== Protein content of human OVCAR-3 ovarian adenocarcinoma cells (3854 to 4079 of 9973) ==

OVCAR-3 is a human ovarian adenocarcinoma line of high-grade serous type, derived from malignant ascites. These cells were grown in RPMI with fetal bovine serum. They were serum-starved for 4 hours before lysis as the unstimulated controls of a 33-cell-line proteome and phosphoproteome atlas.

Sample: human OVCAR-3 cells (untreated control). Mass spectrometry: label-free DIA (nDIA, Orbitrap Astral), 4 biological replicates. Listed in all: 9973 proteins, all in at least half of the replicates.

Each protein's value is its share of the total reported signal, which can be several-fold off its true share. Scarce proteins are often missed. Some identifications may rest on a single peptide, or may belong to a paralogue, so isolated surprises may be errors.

BCL2L1 (Bcl-2-like protein 1) [Q07817]: 30 ppm; RHPN2 (Rhophilin-2) [Q8IUC4]: 30 ppm; BCKDK (Branched-chain alpha-ketoacid dehydrogenase kinase) [O14874]: 30 ppm; CREBBP (CREB-binding protein) [Q92793]: 30 ppm; AGGF1 (Angiogenic factor with G patch and FHA domains 1) [Q8N302]: 30 ppm; ATP6V0A2 (V-type proton ATPase 116 kDa subunit a 2) [Q9Y487]: 30 ppm; TP53BP2 (Apoptosis-stimulating of p53 protein 2) [Q13625]: 30 ppm; NUDT12 (NAD-capped RNA hydrolase NUDT12) [Q9BQG2]: 30 ppm; GEMIN6 (Gem-associated protein 6) [Q8WXD5]: 30 ppm; XPNPEP3 (Xaa-Pro aminopeptidase 3) [Q9NQH7]: 30 ppm; MOSPD2 (Motile sperm domain-containing protein 2) [Q8NHP6]: 30 ppm; HCCS (Holocytochrome c-type synthase) [P53701]: 30 ppm; NT5C3B (7-methylguanosine phosphate-specific 5'-nucleotidase) [Q969T7]: 30 ppm; MOCS3 (Adenylyltransferase and sulfurtransferase MOCS3) [O95396]: 30 ppm; DIP2A (Disco-interacting protein 2 homolog A) [Q14689]: 30 ppm; CCDC12 (Coiled-coil domain-containing protein 12) [Q8WUD4]: 30 ppm; SDF4 (45 kDa calcium-binding protein) [Q9BRK5]: 30 ppm; ZNF675 (Zinc finger protein 675) [Q8TD23]: 30 ppm, found in 3 of 4; POGLUT3 (Protein O-glucosyltransferase 3) [Q7Z4H8]: 30 ppm; ATRAID (All-trans retinoic acid-induced differentiation factor) [Q6UW56]: 30 ppm; SF3B5 (Splicing factor 3B subunit 5) [Q9BWJ5]: 30 ppm; QRICH1 (Transcriptional regulator QRICH1) [Q2TAL8]: 30 ppm; CHD1 (Chromodomain-helicase-DNA-binding protein 1) [O14646]: 30 ppm; ALDH3B1 (Aldehyde dehydrogenase family 3 member B1) [P43353]: 30 ppm; TBC1D13 (TBC1 domain family member 13) [Q9NVG8]: 30 ppm.
KIAA1191 (Putative monooxygenase p33MONOX) [Q96A73]: 30 ppm; TBC1D9B (TBC1 domain family member 9B) [Q66K14]: 30 ppm; VIPAS39 (Spermatogenesis-defective protein 39 homolog) [Q9H9C1]: 30 ppm; PSMG3 (Proteasome assembly chaperone 3) [Q9BT73]: 30 ppm; PRKAR2B (cAMP-dependent protein kinase type II-beta regulatory subunit) [P31323]: 30 ppm; LAMTOR2 (Ragulator complex protein LAMTOR2) [Q9Y2Q5]: 30 ppm; ATG16L1 (Autophagy-related protein 16-1) [Q676U5]: 30 ppm; PTGR2 (Prostaglandin reductase 2) [Q8N8N7]: 30 ppm; NPTN (Neuroplastin) [Q9Y639]: 30 ppm; DCAF8 (DDB1- and CUL4-associated factor 8) [Q5TAQ9]: 30 ppm; LPCAT3 (Lysophospholipid acyltransferase 5) [Q6P1A2]: 30 ppm; ACAP2 (Arf-GAP with coiled-coil, ANK repeat and PH domain-containing protein 2) [Q15057]: 30 ppm; KIAA0319L (Dyslexia-associated protein KIAA0319-like protein) [Q8IZA0]: 30 ppm; SEPTIN6 (Septin-6) [Q14141]: 30 ppm; CRYBG1 (Beta/gamma crystallin domain-containing protein 1) [Q9Y4K1]: 30 ppm; NT5C (5'(3')-deoxyribonucleotidase, cytosolic type) [Q8TCD5]: 30 ppm; ELOA (Elongin-A) [Q14241]: 30 ppm; LMAN2L (VIP36-like protein) [Q9H0V9]: 30 ppm; ITPR3 (Inositol 1,4,5-trisphosphate-gated calcium channel ITPR3) [Q14573]: 30 ppm; FN3KRP (Ketosamine-3-kinase) [Q9HA64]: 30 ppm; SARG (Specifically androgen-regulated gene protein) [Q9BW04]: 30 ppm; PTGS1 (Prostaglandin G/H synthase 1) [P23219]: 30 ppm; CTH (Cystathionine gamma-lyase) [P32929]: 30 ppm; THADA (tRNA (32-2'-O)-methyltransferase regulator THADA) [Q6YHU6]: 30 ppm; PROSER3 (Proline and serine-rich protein 3) [Q2NL68]: 30 ppm.
THG1L (Probable tRNA(His) guanylyltransferase) [Q9NWX6]: 30 ppm; CTTNBP2NL (CTTNBP2 N-terminal-like protein) [Q9P2B4]: 30 ppm; NAB1 (NGFI-A-binding protein 1) [Q13506]: 30 ppm; ORC5 (Origin recognition complex subunit 5) [O43913]: 30 ppm; CARMIL1 (F-actin-uncapping protein LRRC16A) [Q5VZK9]: 29 ppm; TEX264 (Testis-expressed protein 264) [Q9Y6I9]: 29 ppm; SELENOT (Thioredoxin reductase-like selenoprotein T) [P62341]: 29 ppm; RPIA (Ribose-5-phosphate isomerase) [P49247]: 29 ppm; IKBKG (NF-kappa-B essential modulator) [Q9Y6K9]: 29 ppm; XAB2 (Pre-mRNA-splicing factor SYF1) [Q9HCS7]: 29 ppm; CCNK (Cyclin-K) [O75909]: 29 ppm; GABPA (GA-binding protein alpha chain) [Q06546]: 29 ppm; FNBP1 (Formin-binding protein 1) [Q96RU3]: 29 ppm; HCFC2 (Host cell factor 2) [Q9Y5Z7]: 29 ppm; BTAF1 (TATA-binding protein-associated factor 172) [O14981]: 29 ppm; IVNS1ABP (Influenza virus NS1A-binding protein) [Q9Y6Y0]: 29 ppm; ERCC2 (General transcription and DNA repair factor IIH helicase subunit XPD) [P18074]: 29 ppm; PKIG (cAMP-dependent protein kinase inhibitor gamma) [Q9Y2B9]: 29 ppm; PPP1R9A (Neurabin-1) [Q9ULJ8]: 29 ppm; ARIH2 (E3 ubiquitin-protein ligase ARIH2) [O95376]: 29 ppm; EI24 (Etoposide-induced protein 2.4 homolog) [O14681]: 29 ppm; MRPS21 (Small ribosomal subunit protein bS21m) [P82921]: 29 ppm; MED30 (Mediator of RNA polymerase II transcription subunit 30) [Q96HR3]: 29 ppm; DNAAF10 (Dynein axonemal assembly factor 10) [Q96MX6]: 29 ppm; ZWILCH (Protein zwilch homolog) [Q9H900]: 29 ppm.
DHFR2 (Dihydrofolate reductase 2, mitochondrial) [Q86XF0]: 29 ppm; GGPS1 (Geranylgeranyl pyrophosphate synthase) [O95749]: 29 ppm; MT-ND4 (NADH-ubiquinone oxidoreductase chain 4) [P03905]: 29 ppm; DVL1 (Segment polarity protein dishevelled homolog DVL-1) [O14640]: 29 ppm; MAOA (Amine oxidase [flavin-containing] A) [P21397]: 29 ppm; TBC1D17 (TBC1 domain family member 17) [Q9HA65]: 29 ppm; VPS11 (Vacuolar protein sorting-associated protein 11 homolog) [Q9H270]: 29 ppm; SPAG1 (Sperm-associated antigen 1) [Q07617]: 29 ppm; MRPS33 (Small ribosomal subunit protein mS33) [Q9Y291]: 29 ppm; ARHGAP35 (Rho GTPase-activating protein 35) [Q9NRY4]: 29 ppm; TOX3 (TOX high mobility group box family member 3) [O15405]: 29 ppm; CLASP2 (CLIP-associating protein 2) [O75122]: 29 ppm; EMSY (BRCA2-interacting transcriptional repressor EMSY) [Q7Z589]: 29 ppm; DIS3L2 (DIS3-like exonuclease 2) [Q8IYB7]: 29 ppm; RETREG3 (Reticulophagy regulator 3) [Q86VR2]: 29 ppm; COX15 (Heme A synthase COX15) [Q7KZN9]: 29 ppm; VPS4A (Vacuolar protein sorting-associated protein 4A) [Q9UN37]: 29 ppm; YIPF4 (Protein YIPF4) [Q9BSR8]: 29 ppm; ITGB4 (Integrin beta-4) [P16144]: 29 ppm; OPA3 (Optic atrophy 3 protein) [Q9H6K4]: 29 ppm; AGR2 (Anterior gradient protein 2 homolog) [O95994]: 29 ppm; UBE2Q2 (Ubiquitin-conjugating enzyme E2 Q2) [Q8WVN8]: 29 ppm; RRP7A (Ribosomal RNA-processing protein 7 homolog A) [Q9Y3A4]: 29 ppm; GGA1 (ADP-ribosylation factor-binding protein GGA1) [Q9UJY5]: 29 ppm; SPIN1 (Spindlin-1) [Q9Y657]: 29 ppm.
NCS1 (Neuronal calcium sensor 1) [P62166]: 29 ppm; HPF1 (Histone PARylation factor 1) [Q9NWY4]: 29 ppm; ADAM9 (Disintegrin and metalloproteinase domain-containing protein 9) [Q13443]: 29 ppm; TAF9 (Transcription initiation factor TFIID subunit 9) [Q16594]: 29 ppm; NAV3 (Neuron navigator 3) [Q8IVL0]: 29 ppm; MBD2 (Methyl-CpG-binding domain protein 2) [Q9UBB5]: 29 ppm; MLF2 (Myeloid leukemia factor 2) [Q15773]: 29 ppm; LGMN (Legumain) [Q99538]: 29 ppm; STAT2 (Signal transducer and activator of transcription 2) [P52630]: 29 ppm; CYP24A1 (1,25-dihydroxyvitamin D(3) 24-hydroxylase, mitochondrial) [Q07973]: 29 ppm; SUGP2 (SURP and G-patch domain-containing protein 2) [Q8IX01]: 29 ppm; UNG (Uracil-DNA glycosylase) [P13051]: 29 ppm; HAX1 (HCLS1-associated protein X-1) [O00165]: 29 ppm; TRMT1L (tRNA (guanine(27)-N(2))-dimethyltransferase) [Q7Z2T5]: 29 ppm; MTMR1 (Phosphatidylinositol-3-phosphate phosphatase MTMR1) [Q13613]: 29 ppm; CIAO2A (Cytosolic iron-sulfur assembly component 2A) [Q9H5X1]: 29 ppm; WDR48 (WD repeat-containing protein 48) [Q8TAF3]: 29 ppm; BOD1L1 (Biorientation of chromosomes in cell division protein 1-like 1) [Q8NFC6]: 29 ppm; CDC23 (Cell division cycle protein 23 homolog) [Q9UJX2]: 29 ppm; IREB2 (Iron-responsive element-binding protein 2) [P48200]: 29 ppm; RBM19 (Probable RNA-binding protein 19) [Q9Y4C8]: 29 ppm; HACL1 (2-hydroxyacyl-CoA lyase 1) [Q9UJ83]: 29 ppm; TSC2 (Tuberin) [P49815]: 29 ppm; VPS25 (Vacuolar protein-sorting-associated protein 25) [Q9BRG1]: 29 ppm; PEX11B (Peroxisomal membrane protein 11B) [O96011]: 28 ppm.
STK38 (Serine/threonine-protein kinase 38) [Q15208]: 28 ppm; PPWD1 (Peptidylprolyl isomerase domain and WD repeat-containing protein 1) [Q96BP3]: 28 ppm; NCEH1 (Neutral cholesterol ester hydrolase 1) [Q6PIU2]: 28 ppm; DAP (Death-associated protein 1) [P51397]: 28 ppm; SASS6 (Spindle assembly abnormal protein 6 homolog) [Q6UVJ0]: 28 ppm; NECAP2 (Adaptin ear-binding coat-associated protein 2) [Q9NVZ3]: 28 ppm; RBM38 (RNA-binding protein 38) [Q9H0Z9]: 28 ppm; LACTB (Serine beta-lactamase-like protein LACTB, mitochondrial) [P83111]: 28 ppm; METTL16 (RNA N(6)-adenosine-methyltransferase METTL16) [Q86W50]: 28 ppm; ECE1 (Endothelin-converting enzyme 1) [P42892]: 28 ppm; RASA1 (Ras GTPase-activating protein 1) [P20936]: 28 ppm; TIMM21 (Mitochondrial import inner membrane translocase subunit Tim21) [Q9BVV7]: 28 ppm; EIF4E2 (Eukaryotic translation initiation factor 4E type 2) [O60573]: 28 ppm; BCKDHA (2-oxoisovalerate dehydrogenase subunit alpha, mitochondrial) [P12694]: 28 ppm; DSC2 (Desmocollin-2) [Q02487]: 28 ppm; BET1L (BET1-like protein) [Q9NYM9]: 28 ppm; BRCC3 (Lys-63-specific deubiquitinase BRCC36) [P46736]: 28 ppm; PARG (Poly(ADP-ribose) glycohydrolase) [Q86W56]: 28 ppm; MMTAG2 (Multiple myeloma tumor-associated protein 2) [Q9BU76]: 28 ppm; OXR1 (Oxidation resistance protein 1) [Q8N573]: 28 ppm; LRRC20 (Leucine-rich repeat-containing protein 20) [Q8TCA0]: 28 ppm; CCDC134 (Coiled-coil domain-containing protein 134) [Q9H6E4]: 28 ppm; ASL (Argininosuccinate lyase) [P04424]: 28 ppm; CORO2A (Coronin-2A) [Q92828]: 28 ppm; HSP90AB4P (Putative heat shock protein HSP 90-beta 4) [Q58FF6]: 28 ppm.
WDR55 (WD repeat-containing protein 55) [Q9H6Y2]: 28 ppm; C19orf12 (Protein C19orf12) [Q9NSK7]: 28 ppm; DOLK (Dolichol kinase) [Q9UPQ8]: 28 ppm; UBL7 (Ubiquitin-like protein 7) [Q96S82]: 28 ppm; TOR1A (Torsin-1A) [O14656]: 28 ppm; BRK1 (Protein BRICK1) [Q8WUW1]: 28 ppm; CUL5 (Cullin-5) [Q93034]: 28 ppm; CEMIP2 (Cell surface hyaluronidase CEMIP2) [Q9UHN6]: 28 ppm; SHPK (Sedoheptulokinase) [Q9UHJ6]: 28 ppm; CRNKL1 (Crooked neck-like protein 1) [Q9BZJ0]: 28 ppm; SERPINB5 (Serpin B5) [P36952]: 28 ppm; RBM26 (RNA-binding protein 26) [Q5T8P6]: 28 ppm; OTULIN (Ubiquitin thioesterase otulin) [Q96BN8]: 28 ppm; TMEM41B (Transmembrane protein 41B) [Q5BJD5]: 28 ppm; RAI1 (Retinoic acid-induced protein 1) [Q7Z5J4]: 28 ppm; NCAPG2 (Condensin-2 complex subunit G2) [Q86XI2]: 28 ppm; RNASEH2A (Ribonuclease H2 subunit A) [O75792]: 28 ppm; LENG9 (Leukocyte receptor cluster member 9) [Q96B70]: 28 ppm; RAP2A (Ras-related protein Rap-2a) [P10114]: 28 ppm; GATB (Glutamyl-tRNA(Gln) amidotransferase subunit B, mitochondrial) [O75879]: 28 ppm; ZNF148 (Zinc finger protein 148) [Q9UQR1]: 28 ppm; AIFM2 (Ferroptosis suppressor protein 1) [Q9BRQ8]: 28 ppm; CDC34 (Ubiquitin-conjugating enzyme E2 R1) [P49427]: 28 ppm; DOCK6 (Dedicator of cytokinesis protein 6) [Q96HP0]: 28 ppm; OAS3 (2'-5'-oligoadenylate synthase 3) [Q9Y6K5]: 28 ppm.
KIF21A (Kinesin-like protein KIF21A) [Q7Z4S6]: 28 ppm; KNOP1 (Lysine-rich nucleolar protein 1) [Q1ED39]: 28 ppm; PCYT1A (Choline-phosphate cytidylyltransferase A) [P49585]: 28 ppm; TTC27 (Tetratricopeptide repeat protein 27) [Q6P3X3]: 28 ppm; DHX40 (Probable ATP-dependent RNA helicase DHX40) [Q8IX18]: 28 ppm; TENM3 (Teneurin-3) [Q9P273]: 28 ppm; QPCTL (Glutaminyl-peptide cyclotransferase-like protein) [Q9NXS2]: 28 ppm; CPM (Carboxypeptidase M) [P14384]: 28 ppm; TASOR (Protein TASOR) [Q9UK61]: 28 ppm; TUBAL3 (Tubulin alpha chain-like 3) [A6NHL2]: 28 ppm; LRATD2 (Protein LRATD2) [Q96KN1]: 28 ppm; PHF2 (Lysine-specific demethylase PHF2) [O75151]: 28 ppm; INTS1 (Integrator complex subunit 1) [Q8N201]: 28 ppm; PACS1 (Phosphofurin acidic cluster sorting protein 1) [Q6VY07]: 28 ppm; IFI35 (Interferon-induced 35 kDa protein) [P80217]: 28 ppm; FAM83B (Protein FAM83B) [Q5T0W9]: 28 ppm; MAP2 (Microtubule-associated protein 2) [P11137]: 28 ppm; SCLY (Selenocysteine lyase) [Q96I15]: 28 ppm; CARS2 (Probable cysteine--tRNA ligase, mitochondrial) [Q9HA77]: 28 ppm; ATP2C1 (Calcium-transporting ATPase type 2C member 1) [P98194]: 28 ppm; TMEM223 (Transmembrane protein 223) [A0PJW6]: 28 ppm; PATL1 (Protein PAT1 homolog 1) [Q86TB9]: 28 ppm; MRPS5 (Small ribosomal subunit protein uS5m) [P82675]: 28 ppm; GLIPR2 (Golgi-associated plant pathogenesis-related protein 1) [Q9H4G4]: 28 ppm; RBM47 (RNA-binding protein 47) [A0AV96]: 28 ppm.
DCAF1 (DDB1- and CUL4-associated factor 1) [Q9Y4B6]: 28 ppm; CIT (Citron Rho-interacting kinase) [O14578]: 28 ppm; METTL1 (tRNA (guanine-N(7)-)-methyltransferase) [Q9UBP6]: 28 ppm; SLC39A14 (Metal cation symporter ZIP14) [Q15043]: 28 ppm; GDAP1 (Ganglioside-induced differentiation-associated protein 1) [Q8TB36]: 28 ppm; SH3BGRL2 (SH3 domain-binding glutamic acid-rich-like protein 2) [Q9UJC5]: 28 ppm; SPECC1 (Cytospin-B) [Q5M775]: 28 ppm; CHMP1A (Charged multivesicular body protein 1a) [Q9HD42]: 28 ppm; IMPA2 (Inositol monophosphatase 2) [O14732]: 28 ppm; HERC2 (E3 ubiquitin-protein ligase HERC2) [O95714]: 28 ppm; IRF2BP1 (Interferon regulatory factor 2-binding protein 1) [Q8IU81]: 28 ppm; P4HA2 (Prolyl 4-hydroxylase subunit alpha-2) [O15460]: 28 ppm; OTUD4 (OTU domain-containing protein 4) [Q01804]: 28 ppm; LPGAT1 (Acyl-CoA:lysophosphatidylglycerol acyltransferase 1) [Q92604]: 28 ppm; RNGTT (mRNA-capping enzyme) [O60942]: 28 ppm; GPC1 (Glypican-1) [P35052]: 28 ppm; LRRC8A (Volume-regulated anion channel subunit LRRC8A) [Q8IWT6]: 28 ppm; DPF2 (Zinc finger protein ubi-d4) [Q92785]: 28 ppm; SEC14L2 (SEC14-like protein 2) [O76054]: 28 ppm; COG7 (Conserved oligomeric Golgi complex subunit 7) [P83436]: 28 ppm; THBS1 (Thrombospondin-1) [P07996]: 28 ppm; BAG1 (BAG family molecular chaperone regulator 1) [Q99933]: 27 ppm; UBR5 (E3 ubiquitin-protein ligase UBR5) [O95071]: 27 ppm; ALG13 (UDP-N-acetylglucosamine transferase subunit ALG13) [Q9NP73]: 27 ppm; NADSYN1 (Glutamine-dependent NAD(+) synthetase) [Q6IA69]: 27 ppm.
C17orf75 (Protein Njmu-R1) [Q9HAS0]: 27 ppm.